== Met-Glu ==

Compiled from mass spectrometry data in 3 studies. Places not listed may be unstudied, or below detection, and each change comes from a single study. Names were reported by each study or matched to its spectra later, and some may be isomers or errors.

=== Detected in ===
  jejunum lumen (Homo sapiens) — 1 study
  intestinal lumen (Homo sapiens) — 1 study
  stool (Homo sapiens) — 1 study
  A549 cells (Homo sapiens) — 1 study
  A549 cells (Homo sapiens with Rickettsia parkeri) — 1 study